TGGT1_223040, Uncharacterized protein in Toxoplasma gondii

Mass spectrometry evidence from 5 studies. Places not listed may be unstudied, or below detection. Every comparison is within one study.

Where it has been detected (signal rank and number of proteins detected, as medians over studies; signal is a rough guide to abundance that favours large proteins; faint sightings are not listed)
  tachyzoites	no. 520 of 4400 (3 studies, 450 to 750)
  cultured cells	no. 520 of 2600 (1 study)

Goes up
  Toxoplasma gondii infection vs uninfected — cultured human cells — quantified only in infected (n=6)